dapA 4-hydroxy-tetrahydrodipicolinate synthase in Pseudomonas aeruginosa [Q9I4W3]

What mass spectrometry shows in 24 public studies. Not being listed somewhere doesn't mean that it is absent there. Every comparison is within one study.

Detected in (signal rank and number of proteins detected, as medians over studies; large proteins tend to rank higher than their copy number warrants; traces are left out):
pellicle biofilm | #140 of 1800 (1 study)
cultured cells | #260 of 2300 (19 studies, middle half 220 to 380)
intracellular in epithelial cells (Pseudomonas aeruginosa with Homo sapiens) | #450 of 4200 (1 study)
cultured cells (Pseudomonas aeruginosa with Achromobacter xylosoxidans) | #350 of 840 (1 study)
cultured cells (Pseudomonas aeruginosa with Pseudomonas phage phiKZ) | #970 of 3000 (2 studies, 310 to 1600)
cultured cells (Pseudomonas aeruginosa with Pseudomonas phage WCHPA-P1) | #1200 of 3400 (1 study)

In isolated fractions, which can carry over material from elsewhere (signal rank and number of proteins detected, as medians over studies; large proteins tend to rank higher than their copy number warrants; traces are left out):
cultured cells, soluble fraction | #190 of 2200 (1 study)
cultured cells, membranes | #290 of 3600 (1 study)
cultured cells, culture medium | #110 of 470 (2 studies, 57 to 160)

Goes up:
nutrient-replete growth vs 48 h nitrogen starvation [Pseudomonas aeruginosa UCBPP-PA14 cells in MOPS minimal medium]: 2x (n=4)

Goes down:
carbenicillin (4 h) vs untreated 4 h control [Pseudomonas aeruginosa clinical isolate LESB58 grown in cation-adjusted Mueller-Hinton broth]: 1.8x (n=4)